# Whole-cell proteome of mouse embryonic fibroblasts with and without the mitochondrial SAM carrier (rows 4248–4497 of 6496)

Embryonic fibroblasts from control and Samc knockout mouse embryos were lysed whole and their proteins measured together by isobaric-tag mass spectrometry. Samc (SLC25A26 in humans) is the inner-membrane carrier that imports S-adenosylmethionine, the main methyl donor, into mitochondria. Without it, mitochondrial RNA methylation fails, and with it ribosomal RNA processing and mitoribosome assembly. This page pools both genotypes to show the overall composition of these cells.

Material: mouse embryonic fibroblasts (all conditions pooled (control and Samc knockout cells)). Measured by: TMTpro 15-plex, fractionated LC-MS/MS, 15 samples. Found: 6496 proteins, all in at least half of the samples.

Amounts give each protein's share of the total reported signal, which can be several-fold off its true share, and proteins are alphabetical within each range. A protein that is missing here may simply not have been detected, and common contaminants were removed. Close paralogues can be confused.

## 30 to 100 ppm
Abl2 (Tyrosine-protein kinase ABL2); Adprs (ADP-ribosylhydrolase ARH3); Aff4 (AF4/FMR2 family member 4); Ago1/Ago4 (Protein argonaute-1); Agpat5 (1-acyl-sn-glycerol-3-phosphate acyltransferase epsilon); Aida (Axin interactor, dorsalization-associated protein); Akap8l (A-kinase anchor protein 8-like); Alkbh5 (RNA demethylase ALKBH5); Als2 (Alsin); Ank2 (Ankyrin-2); Ankmy2 (Ankyrin repeat and MYND domain-containing protein 2); Ankzf1 (tRNA endonuclease ANKZF1); Ap3s1 (AP-3 complex subunit sigma-1); Ap4e1 (AP-4 complex subunit epsilon-1); Apbb2 (Amyloid beta precursor protein binding family B member 2); Apobec3 (DNA dC->dU-editing enzyme APOBEC-3); Aqp1 (Aquaporin-1).
Arl6ip6 (ADP-ribosylation factor-like protein 6-interacting protein 6); Arnt (Aryl hydrocarbon receptor nuclear translocator); Arsb (Arylsulfatase B); Ascc1 (Activating signal cointegrator 1 complex subunit 1); Atf7ip (Activating transcription factor 7-interacting protein 1); Atg2a (Autophagy-related protein 2 homolog A); Atp6v0a2 (V-type proton ATPase 116 kDa subunit a 2); B2m (Beta-2-microglobulin); Bap1 (Ubiquitin carboxyl-terminal hydrolase BAP1); Bles03 (UPF0696 protein C11orf68 homolog); Bmp2k (BMP-2-inducible protein kinase); Bola3 (BolA-like protein 3); Brat1 (Integrator complex assembly factor BRAT1); Brd8 (Bromodomain-containing protein 8); Cab39l (Calcium-binding protein 39-like); Camsap2 (Calmodulin-regulated spectrin-associated protein 2); Carmil1 (F-actin-uncapping protein LRRC16A).
Ccdc134 (Coiled-coil domain-containing protein 134); Ccne1 (G1/S-specific cyclin-E1); Cdc42ep4 (Cdc42 effector protein 4); Cdca5 (Sororin); Cdk13 (Cyclin-dependent kinase 13); Cdk6 (Cyclin-dependent kinase 6); Cdk8 (Cyclin-dependent kinase 8); Cenph (Centromere protein H); Cep85 (Centrosomal protein of 85 kDa); Chmp5 (Charged multivesicular body protein 5); Chuk (Inhibitor of nuclear factor kappa-B kinase subunit alpha); Coa3 (Cytochrome c oxidase assembly factor 3 homolog, mitochondrial); Commd4 (COMM domain-containing protein 4); Commd5 (COMM domain-containing protein 5); Cox7b (Cytochrome c oxidase subunit 7B, mitochondrial); Csnk1e (Casein kinase I isoform epsilon); Dcaf5 (DDB1- and CUL4-associated factor 5).
Ddx28 (Probable ATP-dependent RNA helicase DDX28); Ddx49 (Probable ATP-dependent RNA helicase DDX49); Desi2 (Deubiquitinase DESI2); Dgcr8 (Microprocessor complex subunit DGCR8); Dnaaf10 (Dynein axonemal assembly factor 10); Dnajc19 (Mitochondrial import inner membrane translocase subunit TIM14); Dph5 (Diphthine methyl ester synthase); Dpy19l1 (Protein C-mannosyl-transferase DPY19L1); Dvl3 (Segment polarity protein dishevelled homolog DVL-3); Dync2h1 (Cytoplasmic dynein 2 heavy chain 1); Ebf3/Ebf4 (Transcription factor COE3); Ehmt1 (Histone-lysine N-methyltransferase EHMT1); Eif2ak4 (eIF-2-alpha kinase GCN2); Elmsan1 (ELM2 and Myb/SANT-like domain-containing 1); Epc2 (Enhancer of polycomb homolog 2); Epn2 (Epsin-2); Eri3 (ERI1 exoribonuclease 3).
Extl2 (Exostosin-like 2); Fam118b (Protein FAM118B); Fbxo42 (F-box only protein 42); Fcho2 (F-BAR domain only protein 2); Fmnl2 (Formin-like protein 2); Foxk2 (Forkhead box protein K2); Fra10ac1 (Protein FRA10AC1 homolog); Gabarap (Gamma-aminobutyric acid receptor-associated protein); Gas2 (Growth arrest-specific protein 2); Gbe1 (1,4-alpha-glucan-branching enzyme); Gcc1 (GRIP and coiled-coil domain-containing protein 1); Gga2 (ADP-ribosylation factor-binding protein GGA2); Ggct (Gamma-glutamylcyclotransferase); Glce (D-glucuronyl C5-epimerase); Gmip (GEM-interacting protein); Guk1 (Guanylate kinase); Haus2 (HAUS augmin-like complex subunit 2).
Hcfc2 (Host cell factor 2); Hddc2 (5'-deoxynucleotidase HDDC2); Hdgfl3 (Hepatoma-derived growth factor-related protein 3); Hebp1 (Heme-binding protein 1); Hgsnat (Heparan-alpha-glucosaminide N-acetyltransferase); Hikeshi (Protein Hikeshi); Hmg20b (SWI/SNF-related matrix-associated actin-dependent regulator of chromatin subfamily E member 1-related); Hmgb3 (High mobility group protein B3); Hsf1 (Heat shock factor protein 1); Hspb6 (Heat shock protein beta-6); Ifi35 (Interferon-induced 35 kDa protein homolog); Ift172 (Intraflagellar transport protein 172 homolog); Itgb1bp1 (Integrin beta-1-binding protein 1); Jagn1 (Protein jagunal homolog 1); Jcad (Junctional cadherin 5-associated protein); Junb (Transcription factor JunB); Kbtbd2 (Kelch repeat and BTB domain-containing protein 2).
Kctd5 (BTB/POZ domain-containing protein KCTD5); Klc3 (Kinesin light chain 3); Klc4 (Kinesin light chain 4); Lrch1 (Leucine-rich repeat and calponin homology domain-containing protein 1); Lrrc41 (Leucine-rich repeat-containing protein 41); Lyrm4 (LYR motif-containing protein 4); Map2k7 (Dual specificity mitogen-activated protein kinase kinase 7); Marchf5 (E3 ubiquitin-protein ligase MARCHF5); Marf1 (Meiosis regulator and mRNA stability factor 1); Mark2 (Serine/threonine-protein kinase MARK2); Mcl1 (Induced myeloid leukemia cell differentiation protein Mcl-1 homolog); Med13 (Mediator of RNA polymerase II transcription subunit 13); Med25 (Mediator of RNA polymerase II transcription subunit 25); Med28 (Mediator of RNA polymerase II transcription subunit 28); Mgmt (Methylated-DNA--protein-cysteine methyltransferase); Mindy3 (Ubiquitin carboxyl-terminal hydrolase MINDY-3); Mmtag2 (Multiple myeloma tumor-associated protein 2 homolog).
Mrpl20 (Large ribosomal subunit protein bL20m); Mrpl32 (Large ribosomal subunit protein bL32m); Mrpl40 (Large ribosomal subunit protein mL40); Mrpl50 (Large ribosomal subunit protein mL50); Mrpl58 (Large ribosomal subunit protein mL62); Mrps17 (Small ribosomal subunit protein uS17m); Mthfr (Methylenetetrahydrofolate reductase (NADPH)); Mtmr1 (Phosphatidylinositol-3-phosphate phosphatase MTMR1); Nabp2 (SOSS complex subunit B1); Ncoa7 (Nuclear receptor coactivator 7); Ncor1 (Nuclear receptor corepressor 1); Nde1 (Nuclear distribution protein nudE homolog 1); Ndufaf1 (Complex I intermediate-associated protein 30, mitochondrial); Ndufaf5 (Arginine-hydroxylase NDUFAF5, mitochondrial); Nfrkb (Nuclear factor related to kappa-B-binding protein); Nfyc (Nuclear transcription factor Y subunit gamma); Ngdn (Neuroguidin).
Nherf2 (Na(+)/H(+) exchange regulatory cofactor NHE-RF2); Npat (Protein NPAT); Npc1 (NPC intracellular cholesterol transporter 1); Nras (GTPase NRas); Nt5c3a (Cytosolic 5'-nucleotidase 3A); Odr4 (Protein odr-4 homolog); Oplah (5-oxoprolinase); Oxr1 (Oxidation resistance protein 1); Pank2 (Pantothenate kinase 2, mitochondrial); Pcbd2 (Pterin-4-alpha-carbinolamine dehydratase 2); Pik3ca (Phosphatidylinositol 4,5-bisphosphate 3-kinase catalytic subunit alpha isoform); Pinx1 (PIN2/TERF1-interacting telomerase inhibitor 1); Pld3 (5'-3' exonuclease PLD3); Plekhg3 (Pleckstrin homology domain-containing family G member 3); Plin4 (Perilipin-4); Plscr3 (Phospholipid scramblase 3); Pms1 (PMS1 homolog 1, mismatch repair system component).
Pot1 (Protection of telomeres protein 1); Ppp3cb (Serine/threonine-protein phosphatase 2B catalytic subunit beta isoform); Praf2 (PRA1 family protein 2); Prcp (Lysosomal Pro-X carboxypeptidase); Prkdc (DNA-dependent protein kinase catalytic subunit); Prr12 (Proline-rich protein 12); Prrx1 (Paired mesoderm homeobox protein 1); Ptar1 (Protein prenyltransferase alpha subunit repeat-containing 1); Ptcd1 (Pentatricopeptide repeat-containing protein 1, mitochondrial); Pter (N-acetyltaurine hydrolase); Ptrh1 (Probable peptidyl-tRNA hydrolase); Q80X32 (UPF0461 protein C5orf24 homolog); Q922M7 (Ashwin); Q9CWU4 (UPF0690 protein C1orf52 homolog); Qrsl1 (Glutamyl-tRNA(Gln) amidotransferase subunit A, mitochondrial); Rab11fip1 (Rab11 family-interacting protein 1); Rab11fip5 (Rab11 family-interacting protein 5).
Rab3ip (Rab-3A-interacting protein); Rasa2 (Ras GTPase-activating protein 2); Rbl1 (Retinoblastoma-like protein 1); Rbm45 (RNA-binding protein 45); Recql (ATP-dependent DNA helicase Q1); Rgs19 (Regulator of G-protein signaling 19); Rlig1 (RNA ligase 1); Rmc1 (Regulator of MON1-CCZ1 complex); Rsl24d1 (Probable ribosome biogenesis protein RLP24); Samd4b (Protein Smaug homolog 2); Sars2 (Serine--tRNA ligase, mitochondrial); Sass6 (Spindle assembly abnormal protein 6 homolog); Sc5d (Lathosterol oxidase); Scly (Selenocysteine lyase); Selenoi (Ethanolaminephosphotransferase 1); Selenos (Selenoprotein S); Serhl (Serine hydrolase-like protein).
Sh3bgrl2 (SH3 domain-binding glutamic acid-rich-like protein 2); Shoc2 (Leucine-rich repeat protein SHOC-2); Sike1 (Suppressor of IKBKE 1); Sirpa (Tyrosine-protein phosphatase non-receptor type substrate 1); Slc25a20 (Mitochondrial carnitine/acylcarnitine carrier protein); Slc30a9 (Proton-coupled zinc antiporter SLC30A9, mitochondrial); Slc33a1 (Acetyl-coenzyme A transporter 1); Slc38a1 (Sodium-coupled neutral amino acid symporter 1); Slc39a14 (Metal cation symporter ZIP14); Slc6a6 (Sodium- and chloride-dependent taurine transporter); Smarca2 (SWI/SNF-related matrix-associated actin-dependent regulator of chromatin subfamily A member 2); Smarcal1 (SWI/SNF-related matrix-associated actin-dependent regulator of chromatin subfamily A-like protein 1); Smg6 (Telomerase-binding protein EST1A); Snx8 (Sorting nexin-8); Spats2l (SPATS2-like protein); Spdl1 (Protein Spindly); Sppl2a (Signal peptide peptidase-like 2A).
Spryd7 (SPRY domain-containing protein 7); Ssna1 (Microtubule nucleation factor SSNA1); Stim2 (Stromal interaction molecule 2); Sting1 (Stimulator of interferon genes protein); Surf4 (Surfeit locus protein 4); Swi5 (DNA repair protein SWI5 homolog); Synj2bp (Synaptojanin-2-binding protein); Taco1 (Translational activator of cytochrome c oxidase 1); Taf5l (TAF5-like RNA polymerase II p300/CBP-associated factor-associated factor 65 kDa subunit 5L); Taok3 (Serine/threonine-protein kinase TAO3); Tap1 (Antigen peptide transporter 1); Tbc1d31 (TBC1 domain family member 31); Timm9 (Mitochondrial import inner membrane translocase subunit Tim9); Tmem165 (Putative divalent cation/proton antiporter TMEM165); Tmem245 (Transmembrane protein 245); Tmem65 (Transmembrane protein 65); Tpst1 (Protein-tyrosine sulfotransferase 1).
Trim3 (Tripartite motif-containing protein 3); Trim35 (E3 ubiquitin-protein ligase TRIM35); Trmt61a (tRNA (adenine(58)-N(1))-methyltransferase catalytic subunit TRMT61A); Trpc4ap (Short transient receptor potential channel 4-associated protein); Trpm7 (Transient receptor potential cation channel subfamily M member 7); Tsen54 (tRNA-splicing endonuclease subunit Sen54); Tst (Thiosulfate sulfurtransferase); Ubap1 (Ubiquitin-associated protein 1); Ube2g1 (Ubiquitin-conjugating enzyme E2 G1); Ubp1 (Upstream-binding protein 1); Uqcc2 (Ubiquinol-cytochrome c reductase complex assembly factor 2); Uqcr10 (Cytochrome b-c1 complex subunit 9); Usf2 (Upstream stimulatory factor 2); Vezf1 (Vascular endothelial zinc finger 1); Vps37a (Vacuolar protein sorting-associated protein 37A); Vps37b (Vacuolar protein sorting-associated protein 37B); Vps8 (Vacuolar protein sorting-associated protein 8 homolog).
Wbp4 (WW domain-binding protein 4); Wdr37 (WD repeat-containing protein 37); Wdr74 (WD repeat-containing protein 74); Yeats2 (YEATS domain-containing protein 2); Yipf4 (Protein YIPF4); Yju2 (Splicing factor YJU2); Yrdc (Threonylcarbamoyl-AMP synthase); Zfp62 (Zinc finger protein 62); Zfp644 (Zinc finger protein 644); Zfp91 (E3 ubiquitin-protein ligase ZFP91); Znf593 (Zinc finger protein 593); Zrsr2 (U2 small nuclear ribonucleoprotein auxiliary factor 35 kDa subunit-related protein 2).